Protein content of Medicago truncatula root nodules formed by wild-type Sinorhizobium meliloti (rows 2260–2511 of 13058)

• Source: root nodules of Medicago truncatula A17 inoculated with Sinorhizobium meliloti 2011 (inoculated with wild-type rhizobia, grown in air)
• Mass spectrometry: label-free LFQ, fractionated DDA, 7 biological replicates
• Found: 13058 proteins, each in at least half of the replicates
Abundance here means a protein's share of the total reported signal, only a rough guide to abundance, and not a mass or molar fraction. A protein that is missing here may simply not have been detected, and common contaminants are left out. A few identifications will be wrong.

2260. gyrA, putative DNA gyrase subunit A from Sinorhizobium meliloti	95 ppm
2261. 25492897, NADH ubiquinone oxidoreductase 13 kDa-like subunit [A0A072ULT2]	95 ppm
2262. 11434985, 3-isopropylmalate dehydratase, large subunit [G7I6Q7]	95 ppm
2263. A0A072U5E1, Plasma membrane ATPase	95 ppm
2264. 25490487, Eukaryotic translation initiation factor 5A [I3T5P6]	95 ppm, found in 4 of 7
2265. 11426052, RNA-binding LUC7-like protein [G7KRK9]	95 ppm
2266. 11439324, Transmembrane protein, putative [G7IP75]	95 ppm, found in 6 of 7
2267. G7JIY6, NADH dehydrogenase [ubiquinone] 1 beta subcomplex subunit 8	95 ppm
2268. 11416438, Putative small GTPase superfamily, P-loop containing nucleoside triphosphate hydrolase [G7ITF9]	95 ppm
2269. 25493379, Stress up-regulated Nod 19 protein [A0A072UZV2]	95 ppm
2270. A0A072V5N4, Phosphatidate cytidylyltransferase	95 ppm
2271. ID:35967912, putative transmembrane protein from Sinorhizobium meliloti	95 ppm
2272. G7IGB8, Calcium-transporting ATPase	95 ppm
2273. sdhD, putative succinate dehydrogenase membrane anchor subunit from Sinorhizobium meliloti	95 ppm
2274. A0A072THL1, Glycoside hydrolase family 1 protein	95 ppm
2275. 11418666, Actin-related protein ARP4 [G7IWS3]	95 ppm
2276. uvrA, putative excinuclease ABC subunit A (DNA repair ATP-binding) protein from Sinorhizobium meliloti	95 ppm
2277. 25501534, Arabinogalactan protein [A0A072TSU7]	94 ppm
2278. MTR_3g010490, Nodule Cysteine-Rich (NCR) secreted peptide [A7KH88]	94 ppm
2279. aatA, Aspartate aminotransferase A (transaminase) from Sinorhizobium meliloti	94 ppm
2280. 25489941, Subtilisin-like serine protease [A0A072V371]	94 ppm
2281. 11429899, DEAD-box ATP-dependent RNA helicase-like protein [A2Q465]	94 ppm
2282. G7I2B1, Mannose-P-dolichol utilization defect 1 protein homolog	94 ppm
2283. 25484474, Pyruvate kinase [A0A072VLB0]	94 ppm
2284. 11407659, Multidrug resistance protein ABC transporter family protein [G7IF78]	94 ppm
2285. B7FN53, Putative Longin-like domain-containing protein	94 ppm
2286. 11446693, Kunitz type trypsin inhibitor / Alpha-fucosidase [G7KMU7]	94 ppm
2287. 11432759, Major sperm protein [Q2HTV7]	94 ppm
2288. ID:35967476, putative signal peptide protein from Sinorhizobium meliloti	94 ppm
2289. G7K028, Phosphoinositide phosphatase SAC1	94 ppm
2290. A0A072V2M1, Farnesylcysteine lyase	94 ppm
2291. 11416052, Putative universal stress protein A [G7IRL4]	94 ppm
2292. MTR_4g084320, Surface antigen family protein, putative [G7JJZ6]	94 ppm
2293. 25481906, Sulfate transporter-like protein [A0A072VDZ3]	94 ppm
2294. G7LBF4, Dynamin-like protein 1E	94 ppm
2295. G7J2U2, Nucleolysin TIAR-like protein	94 ppm
2296. 11430552, Signal peptidase complex subunit 3 [Q2HTM7]	93 ppm
2297. ligA, putative DNA ligase from Sinorhizobium meliloti	93 ppm
2298. G7JB35, DEAD-box ATP-dependent RNA helicase-like protein	93 ppm
2299. 25490671, Serine/threonine-protein phosphatase [A0A072UVB9]	93 ppm
2300. 11424994, Methyltransferase PMT26-like protein, putative [G7JC39]	93 ppm
2301. B7FHL7, Aldo/keto reductase family oxidoreductase	93 ppm
2302. 25497023, Complex I subunit [A0A072UCT8]	93 ppm, found in 6 of 7
2303. lysA, putative diaminopimelate DAP decarboxylase from Sinorhizobium meliloti	93 ppm
2304. MTR_6g445040, Nodule Cysteine-Rich (NCR) secreted peptide [A0A072UJS9]	93 ppm
2305. A0A072V056, Enhanced disease susceptibility protein	93 ppm
2306. prfB, putative peptide chain release factor 2 (RF-2) protein from Sinorhizobium meliloti	93 ppm
2307. 11422305, Dihydrolipoamide dehydrogenase [G7JMT6]	93 ppm
2308. 25482530, 1-aminocyclopropane-1-carboxylate oxidase-like protein [A0A072VEZ8]	93 ppm
2309. 25495093, 2-hydroxyacyl-CoA lyase [A0A072U4V2]	93 ppm
2310. B7FMW5, Putative endosulphine	93 ppm
2311. 11408544, Thioredoxin [G7IBZ4]	93 ppm
2312. 11435335, Putative small GTPase superfamily, P-loop containing nucleoside triphosphate hydrolase [G7KFR6]	93 ppm
2313. G7J2E9, Prephenate dehydrogenase	93 ppm
2314. G7ILC2, Ubiquitin thioesterase	93 ppm
2315. 11417031, Annexin [G7LE90]	93 ppm
2316. 11434754, DnaJ heat shock amino-terminal domain protein [G7L2R8]	92 ppm
2317. gst8, Putative glutathione S-transferase from Sinorhizobium meliloti	92 ppm
2318. 11436692, 60S ribosomal protein L26-1 [G7K4S3]	92 ppm
2319. A0A072VNG3, Protoporphyrinogen oxidase	92 ppm
2320. 11442569, Proteasome subunit beta [G7KN41]	92 ppm
2321. 11442492, Putative 7-deoxyloganetin glucosyltransferase [G7KBB5]	92 ppm
2322. topA, Putative DNA topoisomerase I from Sinorhizobium meliloti	92 ppm
2323. MTR_3g087030, Molecular chaperone Hsp40/DnaJ family protein [G7J3Q2]	92 ppm
2324. MTR_5g094290, Tubulin-specific chaperone A [G7K4C5]	92 ppm
2325. I3SJC4, Aluminum induced protein with YGL and LRDR motif protein	92 ppm
2326. A0A072VEL9, Acyl:CoA ligase	92 ppm
2327. 11425201, Actin-97 [G7KVE1]	92 ppm
2328. 25496384, C2 domain protein [B7FJG9]	92 ppm
2329. 11405379, Prefoldin [G7J0A7]	92 ppm
2330. 11446570, NADP-dependent D-sorbitol-6-phosphate dehydrogenase [G7JJX4]	92 ppm
2331. G7K4V4, Neutral ceramidase	92 ppm
2332. MTR_7g098740, Drug resistance transporter-like ABC domain protein [G7KYF5]	92 ppm
2333. ID:35966980, Hypothetical protein from Sinorhizobium meliloti	92 ppm
2334. 11427291, Activator of 90 kDa heat shock ATPase-like protein [G7KW94]	92 ppm
2335. rpmE, putative 50S ribosomal protein L31 from Sinorhizobium meliloti	91 ppm
2336. G7IN26, Pumilio-family RNA-binding repeatprotein	91 ppm
2337. 25494183, Mediator of RNA polymerase II transcription subunit 20 [B7FH40]	91 ppm
2338. MTR_7g034395, Putative 2-methylene-furan-3-one reductase [A0A072TZA9]	91 ppm
2339. G7LG19, Prefoldin	91 ppm
2340. MTR_3g115450, Niemann-pick C1-like protein [A0A072VDT9]	91 ppm
2341. 11430732, Auxin transporter BIG [G7KRX3]	91 ppm
2342. 11434643, DUF573 family protein [G7L0U1]	91 ppm
2343. 11410435, Methyltransferase [G7LA51]	91 ppm
2344. 11406269, Carnitine/acylcarnitine carrier-like protein [G7KF41]	91 ppm
2345. 11446268, Tplate-like protein [G7L4A2]	91 ppm
2346. 11437746, Chromosome region maintenance protein 1/exportin [G7JRR9]	91 ppm
2347. G7KC55, Transmembrane protein, putative	91 ppm
2348. A0A072UBV6, Serine/Threonine kinase family protein	91 ppm
2349. G7LE58, Translocon at the outer membrane of chloroplasts 64	91 ppm
2350. 11421678, SPFH domain/band 7 family protein [G7J9N5]	91 ppm
2351. 25487335, Probable bifunctional methylthioribulose-1-phosphate dehydratase/enolase-phosphatase E1 [A0A072V9K1]	91 ppm
2352. G7ISD9, Auxin-repressed/dormancy-associated protein	91 ppm
2353. prfA, putative peptide chain release factor 1 (RF-1) protein from Sinorhizobium meliloti	91 ppm
2354. A0A072V4Z9, Putative starch synthase	91 ppm
2355. thiD, putative phoshomethylpyrimidine kinase from Sinorhizobium meliloti	91 ppm
2356. ID:35968196, Putative periplasmic binding ABC transporter from Sinorhizobium meliloti	91 ppm
2357. nuoM, putative NADH dehydrogenase I chain M transmembrane protein from Sinorhizobium meliloti	91 ppm
2358. A0A072V3P1, Outer envelope pore protein	91 ppm
2359. CYP81E7, Isoflavone 2'-hydroxylase [Q6WNR0]	91 ppm
2360. 25493524, Casein kinase II subunit alpha-like protein [A0A072UNW2]	91 ppm
2361. MTR_6g069660, Fructose-bisphosphate aldolase class-II protein [G7KQ77]	91 ppm
2362. 25488497, Putative ankyrin repeat-containing domain-containing protein [A0A072USU9]	91 ppm
2363. 11405158, Prefoldin [G7K0G0]	90 ppm
2364. A0A072TV40, Myosin heavy chain-like protein	90 ppm
2365. MTR_3g083760, Lipid transfer protein [A0A072UZK3]	90 ppm, found in 6 of 7
2366. 11425405, Guanine nucleotide-exchange protein, putative [G7JR54]	90 ppm
2367. ID:35967544, putative NADH-ubiquinone oxidoreductase from Sinorhizobium meliloti	90 ppm
2368. B7FGR2, Putative RIN4, pathogenic type III effector avirulence factor Avr cleavage	90 ppm
2369. hisZ, ATP phosphoribosyltransferase regulatory subunit from Sinorhizobium meliloti	90 ppm
2370. G7J055, U2 snRNP auxilliary factor, large subunit, splicing factor	90 ppm
2371. 25482459, Aldehyde dehydrogenase [A0A072VFE4]	90 ppm
2372. nuoF1, NADH-quinone oxidoreductase subunit F 1 from Sinorhizobium meliloti	90 ppm
2373. 25479542, Heat shock protein 81-2 [A0A072TVH5]	90 ppm
2374. 25491446, PHD finger alfin-like protein [A0A072UGM4]	90 ppm
2375. ID:35965696, hypothetical protein from Sinorhizobium meliloti	90 ppm
2376. 11415421, Folate gamma-glutamyl hydrolase [G7ITD9]	89 ppm
2377. A0A072U036, Eukaryotic translation initiation factor 4G-like protein	89 ppm
2378. 25483031, Putative mitochondrial import receptor subunit Tom22 [A0A072VI87]	89 ppm, found in 5 of 7
2379. 11431251, Cysteine proteinase inhibitor [G7LID2]	89 ppm
2380. G7LAU9, Putative nucleotide-binding alpha-beta plait domain-containing protein	89 ppm
2381. 11408124, LRR receptor-like kinase [G7LE78]	89 ppm
2382. 11435603, E3 ubiquitin-protein ligase HOS1 [G7JXE3]	89 ppm
2383. 25493625, Cytochrome P450 family protein [A0A072UQP0]	89 ppm
2384. A0A072TLX8, Cell-wall invertase	89 ppm
2385. 11419914, Developmentally regulated GTP-binding protein [G7L6R2]	89 ppm
2386. NF-YB12, Nuclear transcription factor Y protein [I3TAX0]	89 ppm
2387. 11431333, Peptidyl-prolyl cis-trans isomerase [G7L2X1]	89 ppm
2388. A0A072USG4, Cullin 3B	89 ppm
2389. 25485225, 2-hydroxyisoflavanone dehydratase [I3SHP5]	89 ppm
2390. G7INW2, Phosphatase 2C family protein	89 ppm
2391. cobW, putative cobalamine biosynthesis protein from Sinorhizobium meliloti	89 ppm
2392. MTR_4g063160, RAB GTPase-like protein A5B [G7JTQ1]	89 ppm, found in 6 of 7
2393. 25500740, Grave disease carrier protein [A0A072TMG8]	89 ppm
2394. 11414418, Ferredoxin--NADP reductase, chloroplastic [G7IKU6]	89 ppm
2395. 25485730, Cobalamin biosynthesis protein [A0A072VR75]	89 ppm
2396. MTR_0330s0020, Nodule Cysteine-Rich (NCR) secreted peptide [A0A072TR97]	89 ppm
2397. ID:35966320, Putative acetyltransferase from Sinorhizobium meliloti	88 ppm
2398. 11428499, DSBA oxidoreductase family protein [G7KR18]	88 ppm
2399. 25501570, Methyltransferase [A0A072TT23]	88 ppm
2400. ID:35973071, putative transmembrane protein from Sinorhizobium meliloti	88 ppm
2401. 25501404, UDP-glucosyltransferase family protein [A0A072TTB9]	88 ppm
2402. 11421609, Cinnamyl alcohol dehydrogenase-like protein [G7IS81]	88 ppm
2403. 11431787, ARM repeat kinase family protein [G7JKS9]	88 ppm
2404. 11409742, DUF573 family protein [G7JAP2]	88 ppm
2405. 11427648, Calcium-dependent phosphotriesterase superfamily protein [G7ICX7]	88 ppm
2406. 11435298, Nucleosome/chromatin assembly factor group protein [A2Q445]	88 ppm
2407. ID:35969254, Short-chain dehydrogenase/reductase involved in many carbon source utilization from Sinorhizobium meliloti	88 ppm
2408. 11407768, Nucleosome/chromatin assembly factor group protein [G7JE05]	88 ppm
2409. 25501008, 4-hydroxy-tetrahydrodipicolinate synthase [A0A072TNP6]	88 ppm
2410. 11434140, Albumin-2 protein [G7IBL7]	88 ppm
2411. A0A072VCL6, Putative SIT4 phosphatase-associated protein family	88 ppm
2412. A0A072TL01, 2OG-Fe(II) oxygenase family oxidoreductase	88 ppm
2413. 11429212, Plastid developmental protein DAG, putative [G7INP0]	88 ppm
2414. A0A072UH65, Fatty acyl-CoA synthetase family protein	88 ppm
2415. 11445818, Xylose isomerase [G7JD38]	88 ppm
2416. glyQ, putative glycyl-tRNA synthetase alpha chain from Sinorhizobium meliloti	87 ppm
2417. 25486732, Choline/ethanolamine kinase [A0A072V7D3]	87 ppm
2418. 11442224, Transmembrane 9 superfamily member [G7I879]	87 ppm
2419. 11444984, Dihydroorotase [G7JTT9]	87 ppm
2420. G7KSV7, Myb/SANT-like DNA-binding domain protein	87 ppm
2421. 25487490, AP-2 complex subunit alpha [A0A072VAY5]	87 ppm
2422. 11422604, 26S proteasome regulatory particle non-ATPase subunit 8 [G7JB60]	87 ppm
2423. HPL3, 13-hydroperoxide lyase [Q4ZGM9]	87 ppm
2424. B7FII7, Putative riboflavin kinase	87 ppm
2425. 11417142, Protein RER1 [B7FGH1]	87 ppm
2426. 11440387, Nodulin-like protein [G7JGC9]	87 ppm
2427. 25485431, Phosphatidylinositol-3,4,5-trisphosphate 3-phosphatase [A0A072VR13]	87 ppm
2428. G7JBT1, N-(5-phosphoribosyl)anthranilate isomerase	87 ppm
2429. MTR_3g025420, Nodule Cysteine-Rich (NCR) secreted peptide [G7IWG0]	87 ppm
2430. prbA, ABC transporter,periplasmic solute-binding protein,mediates the uptake of proline betaine at both high and low osmolarities from Sinorhizobium meliloti	87 ppm
2431. 25485973, Putative cysteamine dioxygenase [G7ZXJ8]	87 ppm
2432. 11434004, DNA-directed RNA polymerase subunit [G7JYR7]	86 ppm
2433. 11435063, GDSL-like lipase/acylhydrolase [G7K7G3]	86 ppm
2434. MTR_5g089300, Pre-mRNA branch site p14-like protein [B7FGI3]	86 ppm
2435. 11407549, LRR and NB-ARC domain disease resistance protein, putative [G7KAX4]	86 ppm, found in 4 of 7
2436. ID:35973341, Putative ATP-binding ABC transporter from Sinorhizobium meliloti	86 ppm
2437. 11405190, U1 small nuclear ribonucleoprotein 70 kDa protein, putative [G7LEU2]	86 ppm
2438. MTR_7g113880, Glutathione synthetase [G7KZP8]	86 ppm
2439. tldD, Peptidase U62 family protein from Sinorhizobium meliloti	86 ppm
2440. 25489916, MFP1 attachment factor-like protein [A0A072V335]	86 ppm
2441. 11440552, Putative rossmann-like alpha/beta/alpha sandwich protein [G7LB61]	86 ppm
2442. 11436682, Putative chromatin regulator PHD family [G7J5A0]	86 ppm
2443. 11438073, 1-deoxy-D-xylulose 5-phosphate reductoisomerase [G7JNV7]	86 ppm
2444. 11435521, Damaged DNA-binding protein 1A [G7L9M1]	86 ppm
2445. ID:35969266, Putative outer membrane lipoprotein precursor from Sinorhizobium meliloti	86 ppm
2446. 25483945, Carbonic anhydrase [A0A072VL48]	86 ppm
2447. 11435056, Mitochondrial import inner membrane translocase subunit [G7J3B9]	86 ppm
2448. 11434651, IQ calmodulin-binding motif protein [G7L1U0]	86 ppm
2449. 11411495, Cellulose synthase-interactive protein [G7J4D6]	86 ppm
2450. 11418697, Putative transcription factor WD40-like family [G7JGU9]	86 ppm
2451. 11420246, Peroxiredoxin [G7IE32]	86 ppm
2452. MTR_7g025130, Cysteine/histidine-rich C1 domain protein [A2Q6B0]	86 ppm
2453. ID:35973448, hypothetical protein from Sinorhizobium meliloti	86 ppm
2454. A0A072VM79, Serine/Threonine kinase family protein	86 ppm
2455. ID:35968320, putative signal peptide protein from Sinorhizobium meliloti	86 ppm
2456. 11439962, RNA-binding KH domain protein [G7K7W5]	86 ppm
2457. 11410086, Putative sorting nexin-5/6/32 [G7JZQ0]	86 ppm
2458. 25481907, Wall-associated receptor kinase-like protein [A0A072VDE9]	86 ppm
2459. 25488599, CXE carboxylesterase [A0A072UUF6]	86 ppm
2460. 11438343, OPT family oligopeptide transporter [G7L290]	86 ppm
2461. puuC, Putative gamma-glutamyl-gamma-aminobutyraldehyde dehydrogenase from Sinorhizobium meliloti	86 ppm
2462. A0A072VIJ1, Acyl-protein thioesterase	85 ppm
2463. G7KC66, Putative xaa-Pro aminopeptidase	85 ppm
2464. 11431678, Agenet domain protein [G7JXC3]	85 ppm
2465. 11419582, Oligosaccharyltransferase subunit STT3 [G7IE81]	85 ppm
2466. G7J884, DUF7725 domain-containing protein	85 ppm
2467. 11433948, Calcium-binding EF hand-like protein [G7KFG0]	85 ppm
2468. 11426878, Vacuolar proton pump subunit B [G7KSI7]	85 ppm
2469. 25501556, Pinoresinol-lariciresinol reductase-like protein [A0A072TT01]	85 ppm
2470. ID:35967517, Dehydrogenase from Sinorhizobium meliloti	85 ppm
2471. 11428985, Putative transcription factor WD40-like family [G7L0J5]	85 ppm
2472. 25500061, RAB GTPase-like protein A5D [A0A072TK26]	85 ppm
2473. pntAa, NAD(P) transhydrogenase subunit alpha part 1 from Sinorhizobium meliloti	85 ppm
2474. 25499275, Nucleolar RNA-binding Nop10p-like protein [A0A072U2M3]	84 ppm
2475. MTR_4g099470, RAB GTPase-like protein A2D [A0A072URD4]	84 ppm
2476. 25484908, Peptidyl-prolyl cis-trans isomerase [B7FHA8]	84 ppm
2477. A0A072TUG6, Major intrinsic protein (MIP) family transporter	84 ppm
2478. 11407046, Thioredoxin reductase [G7K2L9]	84 ppm
2479. B7FJ07, NADPH-dependent quinone oxidoreductase	84 ppm
2480. G7IZP1, Long-chain acyl-CoA synthetase	84 ppm
2481. 11431505, CGS1 mRNA stability protein [G7JAH0]	84 ppm
2482. 11406653, RNA recognition motif [G7J9D5]	84 ppm
2483. 25498742, LIMR family protein [A0A072U057]	84 ppm
2484. 25491331, 3-isopropylmalate dehydratase, small subunit [A0A072UHV5]	84 ppm
2485. gloA, putative lactoylglutathione lyase methylglyoxalase from Sinorhizobium meliloti	84 ppm
2486. 11428372, ADP-ribosylation factor-like protein A1D [G7JD44]	84 ppm
2487. MTR_1g071890, Nodule Cysteine-Rich (NCR) secreted peptide [A0A072VLX6]	84 ppm
2488. 11446508, UBX domain-containing protein [G7L735]	84 ppm
2489. 11408928, PPR containing plant protein [G7JWU3]	84 ppm
2490. G7IXR7, Paramyosin	84 ppm
2491. 11427950, D-isomer specific 2-hydroxyacid dehydrogenase domain protein [G7J081]	84 ppm
2492. cmk, Putative cytidylate kinase (CMP kinase) from Sinorhizobium meliloti	84 ppm
2493. 11435659, Transmembrane 9 superfamily member [G7J833]	84 ppm
2494. 11416513, MLP3.11 protein [G7KE04]	84 ppm
2495. 11424724, NADPH--cytochrome P450 reductase [G7JVE7]	84 ppm
2496. 11424497, Glycosyltransferase [G7L424]	84 ppm
2497. G7L1U8, Peptide-N(4)-(N-acetyl-beta-glucosaminyl)asparagine amidase	84 ppm
2498. argF1, putative ornithine carbamoyltransferase from Sinorhizobium meliloti	84 ppm
2499. A0A072VB67, Protein phosphatase 2C-like protein	84 ppm
2500. ID:35967703, hypothetical protein from Sinorhizobium meliloti	84 ppm
2501. G7JBF4, Nuclear transport factor 2	84 ppm
2502. 11411944, Gibberellin 2-beta-dioxygenase [G7K2P1]	84 ppm
2503. 11421607, 2-oxoglutarate/malate translocator [G7IPL2]	84 ppm
2504. 25487635, Epoxide hydrolase-like protein [A0A072VAP8]	84 ppm
2505. 11430592, N-acetyl-gamma-glutamyl-phosphate reductase [G7I708]	84 ppm
2506. A0A072U1J2, Putative FMN-binding split barrel	84 ppm
2507. 11413473, Threonine endopeptidase [G7JXQ3]	84 ppm
2508. G7J7Y2, Putative small GTPase superfamily, P-loop containing nucleoside triphosphate hydrolase	84 ppm
2509. 25490053, Beta-adaptin-like protein [A0A072V2B0]	84 ppm
2510. G7KPA2, Eukaryotic translation initiation factor 6	84 ppm
2511. carA, putative carbamoyl-phosphate synthetase,glutamine-hydrolyzing protein from Sinorhizobium meliloti	84 ppm